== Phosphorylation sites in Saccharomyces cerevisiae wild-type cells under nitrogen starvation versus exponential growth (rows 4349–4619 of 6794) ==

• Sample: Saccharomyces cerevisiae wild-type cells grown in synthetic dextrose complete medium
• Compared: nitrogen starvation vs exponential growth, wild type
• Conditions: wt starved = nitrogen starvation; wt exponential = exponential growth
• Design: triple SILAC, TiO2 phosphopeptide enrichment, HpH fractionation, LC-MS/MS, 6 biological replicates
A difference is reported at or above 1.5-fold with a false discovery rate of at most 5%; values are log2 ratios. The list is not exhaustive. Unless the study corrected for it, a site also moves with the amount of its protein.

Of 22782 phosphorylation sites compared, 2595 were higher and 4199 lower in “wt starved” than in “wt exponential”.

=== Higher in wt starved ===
• SEC16 S660 (COPII coat assembly protein SEC16) [P48415] [+0.7, 6/6 agree]
• IML2 S383 (Inclusion body clearance protein IML2) [P47031] [+0.7, 6/6 agree]
• MSB3 S147 (GTPase-activating protein GYP3) [P48566] [+0.7, 5/5 agree]
• ZDS1 S710 (Protein ZDS1) [P50111] [+0.7, 3/3 agree]
• NOT3 S419 (General negative regulator of transcription subunit 3) [P06102] [+0.7, 3/3 agree]
• ESA1 T104 (Histone acetyltransferase ESA1) [Q08649] [+0.7, 6/6 agree]
• KSP1 S1006 (Serine/threonine-protein kinase KSP1) [P38691] [+0.7, 6/6 agree]
• SBE2 S456 (Protein SBE2) [P42223] [+0.7, 4/4 agree]
• STI1 S232 (Heat shock protein STI1) [P15705] [+0.7, 2/2 agree]
• MDS3 S828 (Negative regulator of sporulation MDS3) [P53094] [+0.7, 5/5 agree]
• SPO24 S63 (Sporulation protein 24) [Q3E752] [+0.7, 6/6 agree]
• ECM21 S1038 (Protein ECM21) [P38167] [+0.7, 6/6 agree]
• DMA2 S71 (E3 ubiquitin-protein ligase DMA2) [P53924] [+0.7, 6/6 agree]
• INO80 S1473 (Chromatin-remodeling ATPase INO80) [P53115] [+0.7, 6/6 agree]
• CAR1 S81 (Arginase) [P00812] [+0.7, 4/4 agree]
• BUD8 S253 (Bud site selection protein 8) [P41698] [+0.7, 4/4 agree]
• ICS2 S141 (Increased copper sensitivity protein 2) [P38284] [+0.7, 6/6 agree]
• REB1 S364 (DNA-binding protein REB1) [P21538] [+0.7, 2/2 agree]
• STT4 T472 (Phosphatidylinositol 4-kinase STT4) [P37297] [+0.7, 4/4 agree]
• SMI1 S200 (Cell wall assembly regulator SMI1) [P32566] [+0.7, 6/6 agree]
• TAO3 S332 (Cell morphogenesis protein PAG1) [P40468] [+0.7, 4/4 agree]
• SPO14 S86 and/or S90 (Phospholipase D1) [P36126] [+0.7, 3/3 agree]
• ATG20 S2 (Autophagy-related protein 20) [Q07528] [+0.7, 6/6 agree]
• YNG2 S140 (Chromatin modification-related protein YNG2) [P38806] [+0.7, 4/4 agree]
• EFT1 T5 (Elongation factor 2) [P32324] [+0.7, 6/6 agree]
• NOT3 S359 (General negative regulator of transcription subunit 3) [P06102] [+0.7, 6/6 agree]
• ENT4 S155 (Epsin-4) [Q07872] [+0.7, 6/6 agree]
• MSC3 S392 (Meiotic sister-chromatid recombination protein 3) [Q05812] [+0.7, 6/6 agree]
• DNF2 S69 (Phospholipid-transporting ATPase DNF2) [Q12675] [+0.7, 6/6 agree]
• EXO84 T28 (Exocyst complex component EXO84) [P38261] [+0.7, 5/5 agree]
• NUP159 S761 (Nucleoporin NUP159) [P40477] [+0.7, 6/6 agree]
• TPK3 T46 (cAMP-dependent protein kinase type 3) [P05986] [+0.7, 6/6 agree]
• LSB6 S203 (Phosphatidylinositol 4-kinase LSB6) [P42951] [+0.7, 2/2 agree]
• LTE1 S548 (Guanine nucleotide exchange factor LTE1) [P07866] [+0.7, 6/6 agree]
• SIZ1 S704 (E3 SUMO-protein ligase SIZ1) [Q04195] [+0.7, 5/5 agree]
• YGR237C S679 (Uncharacterized protein YGR237C) [P50089] [+0.7, 6/6 agree]
• SAC7 S646 (GTPase-activating protein SAC7) [P17121] [+0.7, 5/5 agree]
• IDS2 S148 (IME2-dependent-signaling protein) [P46958] [+0.7, 6/6 agree]
• PMD1 S817 (Negative regulator of sporulation PMD1) [P32634] [+0.7, 6/6 agree]
• MKS1 S274 (Negative regulator of RAS-cAMP pathway) [P34072] [+0.7, 6/6 agree]
• SPO14 S53 (Phospholipase D1) [P36126] [+0.7, 6/6 agree]
• HNM1 S545 (Choline transporter) [P19807] [+0.7, 4/4 agree]
• STB3 S382 (Protein STB3) [Q12427] [+0.7, 6/6 agree]
• ZRG8 S163 (Zinc-regulated protein 8) [P40021] [+0.7, 6/6 agree]
• DHH1 S14 (ATP-dependent RNA helicase DHH1) [P39517] [+0.7, 6/6 agree]
• PPZ2 T76 (Serine/threonine-protein phosphatase PP-Z2) [P33329] [+0.7, 5/6 agree]
• SPN1 T15 (Transcription factor SPN1) [Q06505] [+0.7, 6/6 agree]
• CRP1 T182 (Cruciform DNA-recognizing protein 1) [P38845] [+0.7, 6/6 agree]
• RPS3 T44 (Small ribosomal subunit protein uS3) [P05750] [+0.7, 4/4 agree]
• ILS1 S920 (Isoleucine--tRNA ligase, cytoplasmic) [P09436] [+0.7, 2/2 agree]
• TIF4632 S872 (Eukaryotic initiation factor 4F subunit p130) [P39936] [+0.7, 6/6 agree]
• BNA1 S176 (3-hydroxyanthranilate 3,4-dioxygenase) [P47096] [+0.7, 6/6 agree]
• ARO8 S56 (Aromatic/aminoadipate aminotransferase 1) [P53090] [+0.7, 2/2 agree]
• WHI4 S632 (Protein WHI4) [Q07655] [+0.7, 4/4 agree]
• HBT1 S33 (Protein HBT1) [Q07653] [+0.7, 2/2 agree]
• YLR257W S200 (Uncharacterized protein YLR257W) [Q06146] [+0.7, 6/6 agree]
• YGR054W T563 (Eukaryotic translation initiation factor 2A) [P53235] [+0.7, 6/6 agree]
• DAL81 S862 (Transcriptional activator protein DAL81) [P21657] [+0.7, 6/6 agree]
• RPS20 S39 (Small ribosomal subunit protein uS10) [P38701] [+0.7, 5/5 agree]
• BUD9 S332 (Bud site selection protein 9) [P53226] [+0.7, 5/5 agree]
• MIH1 S67 (M-phase inducer phosphatase) [P23748] [+0.7, 6/6 agree]
• RGT1 T279 (Glucose transport transcription regulator RGT1) [P32862] [+0.7, 5/5 agree]
• SEC31 S980 (Protein transport protein SEC31) [P38968] [+0.7, 6/6 agree]
• SPT8 T85 (SAGA complex subunit SPT8) [P38915] [+0.7, 6/6 agree]
• XRS2 T401 (DNA repair protein XRS2) [P33301] [+0.7, 2/2 agree]
• ENO2 S33 (Enolase 2) [P00925] [+0.7, 3/3 agree]
• SNC1 T5 (Synaptobrevin homolog 1) [P31109] [+0.7, 6/6 agree]
• FLC2 S688 (Flavin carrier protein 2) [P39719] [+0.7, 6/6 agree]
• BCY1 S84 (cAMP-dependent protein kinase regulatory subunit) [P07278] [+0.7, 6/6 agree]
• ACE2 S714 (Metallothionein expression activator) [P21192] [+0.7, 6/6 agree]
• CHS1 S29 (Chitin synthase 1) [P08004] [+0.7, 3/3 agree]
• YJR098C S138 (Uncharacterized protein YJR098C) [P47139] [+0.7, 6/6 agree]
• MRS6 S16 (Rab proteins geranylgeranyltransferase component A) [P32864] [+0.7, 2/2 agree]
• TY1B-BL T1006 (Transposon Ty1-BL Gag-Pol polyprotein) [Q12490] [+0.7, 6/6 agree]
• RSC9 T8 (Chromatin structure-remodeling complex subunit RSC9) [Q03124] [+0.7, 3/3 agree]
• PAH1 T164 (Phosphatidic acid phosphohydrolase 1) [P32567] [+0.7, 6/6 agree]
• PDR16 T350 (Phosphatidylinositol transfer protein PDR16) [P53860] [+0.7, 6/6 agree]
• YDR061W S21 (Uncharacterized ABC transporter ATP-binding protein YDR061W) [Q12298] [+0.7, 3/3 agree]
• SEC7 T432 (ADP-ribosylation factor guanine nucleotide-exchange factor SEC7) [P11075] [+0.7, 4/4 agree]
• SFL1 S513 (Flocculation suppression protein) [P20134] [+0.7, 6/6 agree]
• GRX1 T6 (Glutaredoxin-1) [P25373] [+0.7, 2/2 agree]
• HAP3 S12 (Transcriptional activator HAP3) [P13434] [+0.7, 5/5 agree]
• HRK1 S152 (Serine/threonine-protein kinase HRK1) [Q08732] [+0.7, 6/6 agree]
• SPP382 T89 (Pre-mRNA-splicing factor SPP382) [Q06411] [+0.7, 6/6 agree]
• TOM71 S76 (Protein TOM71) [P38825] [+0.7, 6/6 agree]
• PGA2 S83 (Processing of GAS1 and ALP protein 2) [P53903] [+0.7, 6/6 agree]
• ARP5 S3 (Actin-related protein 5) [P53946] [+0.7, 6/6 agree]
• RTG3 S230 (Retrograde regulation protein 3) [P38165] [+0.7, 2/2 agree]
• SAP190 S864 (SIT4-associating protein SAP190) [P36123] [+0.7, 6/6 agree]
• PRP19 S26 (Pre-mRNA-processing factor 19) [P32523] [+0.7, 2/2 agree]
• NSG2 S15 (Protein NSG2) [P53898] [+0.7, 2/2 agree]
• APL5 S727 (AP-3 complex subunit delta) [Q08951] [+0.7, 2/2 agree]
• BYE1 S184 (Transcription factor BYE1) [P36106] [+0.7, 4/4 agree]
• MET4 S416 (Transcriptional activator of sulfur metabolism MET4) [P32389] [+0.7, 4/4 agree]
• KCC4 S679 (Probable serine/threonine-protein kinase KCC4) [P25389] [+0.7, 2/2 agree]
• SYT1 S354 (Arf guanine nucleotide exchange factor SYT1) [Q06836] [+0.7, 6/6 agree]
• MLP1 T131 (Protein MLP1) [Q02455] [+0.7, 2/2 agree]
• TMT1 S20 (Trans-aconitate 3-methyltransferase) [P32643] [+0.7, 2/2 agree]
• AHP1 S44 (Peroxiredoxin AHP1) [P38013] [+0.7, 6/6 agree]
• APC1 S1443 (Anaphase-promoting complex subunit 1) [P53886] [+0.7, 6/6 agree]
• RSC30 S152 (Chromatin structure-remodeling complex protein RSC30) [P38781] [+0.7, 6/6 agree]
• CAN1 S38 (Arginine permease CAN1) [P04817] [+0.7, 6/6 agree]
• RPP0 T126 (Large ribosomal subunit protein uL10) [P05317] [+0.7, 4/4 agree]
• STB6 S469 (Protein STB6) [P36085] [+0.7, 6/6 agree]
• CUB1 S293 (Cu(2+) suppressing and bleomycin sensitive protein 1) [Q08977] [+0.7, 4/4 agree]
• ROM2 S207 (RHO1 GDP-GTP exchange protein 2) [P51862] [+0.7, 6/6 agree]
• SDS22 S106 (Protein phosphatase 1 regulatory subunit SDS22) [P36047] [+0.7, 3/3 agree]
• LNP1 S145 (Endoplasmic reticulum junction formation protein lunapark) [P38878] [+0.7, 5/5 agree]
• CHS5 S312 (Chitin biosynthesis protein CHS5) [Q12114] [+0.7, 6/6 agree]
• PKH2 S619 (Serine/threonine-protein kinase PKH2) [Q12236] [+0.7, 6/6 agree]
• SKG1 S257 (Suppressor of lethality of KEX2 GAS1 double null mutant protein 1) [P36169] [+0.7, 6/6 agree]
• ASF2 S483 (Anti-silencing protein 2) [P32448] [+0.7, 3/3 agree]
• YJL055W T115 (LOG family protein YJL055W) [P47044] [+0.7, 6/6 agree]
• YLR177W T235 (Uncharacterized protein YLR177W) [Q06251] [+0.7, 6/6 agree]
• HAA1 S241 (Transcriptional activator HAA1) [Q12753] [+0.7, 6/6 agree]
• BOR1 T15 (Boron transporter 1) [P53838] [+0.7, 5/5 agree]
• ZRT3 S233 (Zinc-regulated transporter 3) [P34240] [+0.7, 4/4 agree]
• RGT2 S4 (High glucose sensor RGT2) [Q12300] [+0.7, 6/6 agree]
• AVL9 S519 (Late secretory pathway protein AVL9) [Q12500] [+0.7, 6/6 agree]
• NET1 T62 (Nucleolar protein NET1) [P47035] [+0.7, 2/2 agree]
• FPS1 S190 (Glycerol uptake/efflux facilitator protein) [P23900] [+0.7, 6/6 agree]
• RTT106 S309 (Histone chaperone RTT106) [P40161] [+0.6, 6/6 agree]
• IGO2 S107 (mRNA stability protein IGO2) [Q9P305] [+0.6, 6/6 agree]
• LSB6 S347 (Phosphatidylinositol 4-kinase LSB6) [P42951] [+0.6, 4/4 agree]
• TDA3 S212 (Putative oxidoreductase TDA3) [P38758] [+0.6, 6/6 agree]
• IGO1 S105 (mRNA stability protein IGO1) [P53897] [+0.6, 6/6 agree]
• HAP3 T11 (Transcriptional activator HAP3) [P13434] [+0.6, 2/2 agree]
• ENO2 T179 (Enolase 2) [P00925] [+0.6, 6/6 agree]
• SMC4 T43 (Structural maintenance of chromosomes protein 4) [Q12267] [+0.6, 6/6 agree]
• GSM1 S85 (Glucose starvation modulator protein 1) [P42950] [+0.6, 6/6 agree]
• HSP42 S182 (Heat shock protein 42) [Q12329] [+0.6, 6/6 agree]
• BUD2 S893 (Inhibitory regulator protein BUD2/CLA2) [P33314] [+0.6, 5/5 agree]
• AIM21 T85 (Altered inheritance of mitochondria protein 21) [P40563] [+0.6, 6/6 agree]
• TPS2 T583 (Trehalose-phosphatase) [P31688] [+0.6, 4/4 agree]
• CYR1 S88 (Adenylate cyclase) [P08678] [+0.6, 2/2 agree]

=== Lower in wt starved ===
• MCM3 T786 (DNA replication licensing factor MCM3) [P24279] [-1.0, 5/5 agree]
• SEC3 S254 (Exocyst complex component SEC3) [P33332] [-1.0, 6/6 agree]
• GRS1 S25 (Glycine--tRNA ligase 1, mitochondrial) [P38088] [-1.0, 2/2 agree]
• PAB1 S405 (Polyadenylate-binding protein, cytoplasmic and nuclear) [P04147] [-1.0, 6/6 agree]
• CYC8 T754 (General transcriptional corepressor CYC8) [P14922] [-1.0, 5/5 agree]
• SSC1 S15 (Import motor subunit, mitochondrial) [P0CS90] [-1.0, 5/5 agree]
• MCA1 S328 (Metacaspase-1) [Q08601] [-1.0, 5/5 agree]
• MIG2 T229 (Regulatory protein MIG2) [P53035] [-1.0, 2/2 agree]
• BEM3 S309 (GTPase-activating protein BEM3) [P32873] [-1.0, 6/6 agree]
• MPM1 S199 (Mitochondrial peculiar membrane protein 1) [P40364] [-1.0, 6/6 agree]
• SIR4 S698 (Regulatory protein SIR4) [P11978] [-1.0, 4/4 agree]
• DIG1 S345 (Down-regulator of invasive growth 1) [Q03063] [-1.0, 3/3 agree]
• ICS2 S217 (Increased copper sensitivity protein 2) [P38284] [-1.0, 6/6 agree]
• YOX1 T324 (Homeobox protein YOX1) [P34161] [-1.0, 6/6 agree]
• FAS2 S627 (Fatty acid synthase subunit alpha) [P19097] [-1.0, 6/6 agree]
• YNL234W T331 (Uncharacterized globin-like protein YNL234W) [P53857] [-1.0, 5/5 agree]
• BUD4 T930 (Bud site selection protein 4) [P47136] [-1.0, 6/6 agree]
• IFH1 S6 (Protein IFH1) [P39520] [-1.0, 6/6 agree]
• AIM44 S485 (Altered inheritance of mitochondria protein 44) [Q99299] [-1.0, 5/6 agree]
• WHI4 S308 (Protein WHI4) [Q07655] [-1.0, 5/5 agree]
• PTR3 S130 (SPS-sensor component PTR3) [P43606] [-1.0, 5/5 agree]
• STE20 T47 (Serine/threonine-protein kinase STE20) [Q03497] [-1.0, 6/6 agree]
• YEL1 S284 (Guanine-nucleotide exchange factor YEL1) [P34225] [-1.0, 6/6 agree]
• PBP1 S479 (PAB1-binding protein 1) [P53297] [-1.0, 5/5 agree]
• SWI4 S166 (Regulatory protein SWI4) [P25302] [-1.0, 6/6 agree]
• KEL1 S483 (Kelch repeat-containing protein 1) [P38853] [-1.0, 5/5 agree]
• ABP1 S383 (Actin-binding protein) [P15891] [-1.0, 6/6 agree]
• POL32 S322 (DNA polymerase delta subunit 3) [P47110] [-1.0, 3/3 agree]
• BIR1 T604 (Chromosomal passenger complex protein BIR1) [P47134] [-1.0, 4/4 agree]
• DHH1 S3 (ATP-dependent RNA helicase DHH1) [P39517] [-1.0, 6/6 agree]
• HSL1 S1038 (Probable serine/threonine-protein kinase HSL1) [P34244] [-1.0, 6/6 agree]
• RPA190 S1431 (DNA-directed RNA polymerase I subunit RPA190) [P10964] [-1.0, 6/6 agree]
• MSN4 S372 (Zinc finger protein MSN4) [P33749] [-1.0, 4/4 agree]
• MAM3 S532 (Protein MAM3) [Q12296] [-1.0, 4/4 agree]
• NPR2 S357 (Nitrogen permease regulator 2) [P39923] [-1.0, 4/4 agree]
• SMY2 S125 (Protein SMY2) [P32909] [-1.0, 6/6 agree]
• RIF1 S162 (Telomere length regulator protein RIF1) [P29539] [-1.0, 3/3 agree]
• WHI5 T215 (G1-specific transcriptional repressor WHI5) [Q12416] [-1.0, 6/6 agree]
• GEA2 S317 (ARF guanine-nucleotide exchange factor 2) [P39993] [-1.0, 5/5 agree]
• GIS3 S75 (Protein GIS3) [Q12418] [-1.0, 2/2 agree]
• SAN1 T111 (Protein SAN1) [P22470] [-1.0, 2/2 agree]
• YPK9 T95 (Vacuolar cation-transporting ATPase YPK9) [Q12697] [-1.0, 6/6 agree]
• CLB2 S55 (G2/mitotic-specific cyclin-2) [P24869] [-1.0, 6/6 agree]
• NDD1 T236 (Nuclear division defective protein 1) [Q08887] [-1.0, 5/5 agree]
• CHK1 T376 (Serine/threonine-protein kinase CHK1) [P38147] [-1.0, 5/5 agree]
• MSE1 S24 (Glutamate--tRNA ligase, mitochondrial) [P48525] [-1.0, 5/5 agree]
• HSP10 S31 (10 kDa heat shock protein, mitochondrial) [P38910] [-1.0, 6/6 agree]
• RPA49 S117 (DNA-directed RNA polymerase I subunit RPA49) [Q01080] [-1.0, 3/3 agree]
• MSN2 S629 (Zinc finger protein MSN2) [P33748] [-1.0, 5/6 agree]
• PAN1 T1225 (Actin cytoskeleton-regulatory complex protein PAN1) [P32521] [-1.0, 6/6 agree]
• GLO3 S389 (ADP-ribosylation factor GTPase-activating protein GLO3) [P38682] [-1.0, 6/6 agree]
• BUD3 S800 (Bud site selection protein 3) [P25558] [-1.0, 2/2 agree]
• YOX1 T322 (Homeobox protein YOX1) [P34161] [-1.0, 3/3 agree]
• UBX6 S369 (UBX domain-containing protein 6) [P47049] [-1.0, 6/6 agree]
• STH1 S1156 (Nuclear protein STH1/NPS1) [P32597] [-1.0, 6/6 agree]
• BUD4 T1029 (Bud site selection protein 4) [P47136] [-1.0, 3/3 agree]
• LRE1 S371 (Laminarase-resistance protein LRE1) [P25579] [-1.0, 5/5 agree]
• CLB2 S128 (G2/mitotic-specific cyclin-2) [P24869] [-1.0, 6/6 agree]
• NET1 T839 (Nucleolar protein NET1) [P47035] [-1.0, 5/5 agree]
• NMD5 S977 (Nonsense-mediated mRNA decay protein 5) [P46970] [-1.0, 6/6 agree]
• KES1 T337 (Oxysterol-binding protein homolog 4) [P35844] [-1.0, 6/6 agree]
• YBR071W S203 (Uncharacterized protein YBR071W) [P38243] [-1.0, 5/5 agree]
• CHS2 S100 (Chitin synthase 2) [P14180] [-1.0, 6/6 agree]
• HST3 T380 (NAD-dependent histone deacetylase HST3) [P53687] [-1.0, 6/6 agree]
• WHI4 S13 (Protein WHI4) [Q07655] [-1.0, 2/2 agree]
• KEL2 S509 (Kelch repeat-containing protein 2) [P50090] [-1.0, 6/6 agree]
• HSF1 S458 (Heat shock transcription factor) [P10961] [-1.0, 5/5 agree]
• ROM2 S566 (RHO1 GDP-GTP exchange protein 2) [P51862] [-1.0, 3/3 agree]
• TOF1 S1186 (Topoisomerase 1-associated factor 1) [P53840] [-1.0, 2/2 agree]
• DUO1 T11 (DASH complex subunit DUO1) [P53168] [-1.0, 6/6 agree]
• MPS1 T389 (Serine/threonine-protein kinase MPS1) [P54199] [-1.0, 6/6 agree]
• SHE3 S417 (SWI5-dependent HO expression protein 3) [P38272] [-1.0, 3/3 agree]
• YAP3 T263 (AP-1-like transcription factor YAP3) [P38749] [-1.0, 2/2 agree]
• YBR138C S120 (Uncharacterized protein YBR138C) [P38277] [-1.0, 6/6 agree]
• MSA1 S600 (G1-specific transcription factors activator MSA1) [Q08471] [-1.0, 2/2 agree]
• FUS1 T248 (Nuclear fusion protein FUS1) [P11710] [-1.0, 3/3 agree]
• RGR1 T57 (Mediator of RNA polymerase II transcription subunit 14) [P19263] [-1.0, 5/5 agree]
• TFA1 T356 (Transcription initiation factor IIE subunit alpha) [P36100] [-1.0, 4/4 agree]
• SUT2 T116 (Sterol uptake protein 2) [Q12286] [-1.0, 5/5 agree]
• RIF1 S79 (Telomere length regulator protein RIF1) [P29539] [-1.0, 6/6 agree]
• NRP1 S634 (Putative RNA-binding protein involved in heterochromatin assembly) [P32770] [-1.0, 6/6 agree]
• YPK3 S505 (Serine/threonine-protein kinase YPK3) [P38070] [-1.0, 6/6 agree]
• MLF3 S193 (Protein MLF3) [P32047] [-1.0, 3/3 agree]
• ALY2 S586 (Arrestin-related trafficking adapter 3) [P47029] [-1.0, 6/6 agree]
• IVY1 S12 (Protein IVY1) [Q04934] [-1.0, 6/6 agree]
• SAE2 T279 (DNA endonuclease SAE2) [P46946] [-1.0, 6/6 agree]
• NET1 T787 (Nucleolar protein NET1) [P47035] [-1.0, 3/3 agree]
• PKH1 S514 (Serine/threonine-protein kinase PKH1) [Q03407] [-1.0, 6/6 agree]
• HMO1 S226 (High mobility group protein 1) [Q03973] [-1.0, 2/2 agree]
• YHL008C S290 (Uncharacterized transporter YHL008C) [P38750] [-1.0, 4/4 agree]
• PRE2 S51 (Proteasome subunit beta type-5) [P30656] [-1.0, 6/6 agree]
• YGR250C S485 (Uncharacterized RNA-binding protein YGR250C) [P53316] [-1.0, 5/6 agree]
• NBA1 S115 (Protein NBA1) [Q08229] [-1.0, 4/4 agree]
• SUA7 S61 (Transcription initiation factor IIB) [P29055] [-1.0, 2/2 agree]
• WTM1 T307 (Transcriptional modulator WTM1) [Q12363] [-1.0, 2/2 agree]
• RCO1 S15 (Transcriptional regulatory protein RCO1) [Q04779] [-1.0, 2/2 agree]
• ESL2 S141 (EST/SMG-like protein 2) [P36168] [-1.0, 6/6 agree]
• SEN1 S2025 (Helicase SEN1) [Q00416] [-1.0, 6/6 agree]
• HCM1 S61 (Forkhead transcription factor HCM1) [P25364] [-1.0, 3/3 agree]
• ZRG8 S933 (Zinc-regulated protein 8) [P40021] [-1.0, 5/5 agree]
• PSK1 S306 (Serine/threonine-protein kinase PSK1) [P31374] [-1.0, 4/4 agree]
• AIM44 S474 (Altered inheritance of mitochondria protein 44) [Q99299] [-1.0, 3/3 agree]
• PRM5 S267 (Pheromone-regulated membrane protein 5) [P40476] [-1.0, 5/5 agree]
• SYH1 S13 (SMY2 homolog 2) [Q02875] [-1.0, 4/4 agree]
• LIF1 S295 (Non-homologous end-joining factor LIF1) [P53150] [-1.0, 4/4 agree]
• STM1 S79 (Suppressor protein STM1) [P39015] [-1.0, 5/5 agree]
• PUF4 S241 (Pumilio homology domain family member 4) [P25339] [-1.0, 6/6 agree]
• SIP2 S66 (SNF1 protein kinase subunit beta-2) [P34164] [-1.0, 3/3 agree]
• RGA1 S689 (Rho-type GTPase-activating protein 1) [P39083] [-1.0, 3/3 agree]
• ACF4 S156 (Assembly-complementing factor 4) [P47129] [-1.0, 3/3 agree]
• ENP2 S563 (Ribosome biogenesis protein ENP2) [P48234] [-1.0, 5/5 agree]
• TPS3 S195 (Trehalose synthase complex regulatory subunit TPS3) [P38426] [-1.0, 6/6 agree]
• CHS2 S161 (Chitin synthase 2) [P14180] [-1.0, 2/2 agree]
• SPA2 S839 (Protein SPA2) [P23201] [-1.0, 2/2 agree]
• RRP5 S16 (rRNA biogenesis protein RRP5) [Q05022] [-1.0, 2/2 agree]
• SIN3 S2 (Transcriptional regulatory protein SIN3) [P22579] [-1.0, 6/6 agree]
• SRL3 T40 (Protein SRL3) [P36167] [-1.0, 3/3 agree]
• ECM25 T422 (Protein ECM25) [P32525] [-1.0, 6/6 agree]
• TAT1 T35 (Valine/tyrosine/tryptophan amino-acid permease 1) [P38085] [-1.0, 6/6 agree]
• SKO1 S384 (CRE-binding bZIP protein SKO1) [Q02100] [-1.0, 2/2 agree]
• KIC1 T625 (Serine/threonine-protein kinase KIC1) [P38692] [-1.0, 6/6 agree]
• IDS2 S23 (IME2-dependent-signaling protein) [P46958] [-1.0, 4/4 agree]
• SAK1 S1056 (SNF1-activating kinase 1) [P38990] [-1.0, 2/2 agree]
• IDS2 S81 (IME2-dependent-signaling protein) [P46958] [-1.0, 6/6 agree]
• YMR102C S726 (WD repeat-containing protein YMR102C) [Q03177] [-1.0, 6/6 agree]
• CDC12 S337 (Cell division control protein 12) [P32468] [-1.0, 5/5 agree]
• TGL4 T675 (Triacylglycerol lipase 4) [P36165] [-1.0, 6/6 agree]
• RDL2 S14 (Thiosulfate sulfurtransferase RDL2, mitochondrial) [Q08742] [-1.0, 3/3 agree]
• BCK1 S243 (Serine/threonine-protein kinase BCK1/SLK1/SSP31) [Q01389] [-1.0, 2/2 agree]
• SIZ1 S690 (E3 SUMO-protein ligase SIZ1) [Q04195] [-1.0, 2/2 agree]
• NAB2 T254 (Nuclear polyadenylated RNA-binding protein NAB2) [P32505] [-1.0, 6/6 agree]
• SCH9 S289 (Serine/threonine-protein kinase SCH9) [P11792] [-1.0, 6/6 agree]
• STU1 T1047 (Protein STU1) [P38198] [-1.0, 6/6 agree]
• AKR1 S42 and/or S45 (Palmitoyltransferase AKR1) [P39010] [-1.0, 2/2 agree]
• DPH2 T481 (2-(3-amino-3-carboxypropyl)histidine synthase subunit 2) [P32461] [-1.0, 4/4 agree]
• YER079W S39 (Uncharacterized protein YER079W) [P40052] [-1.0, 6/6 agree]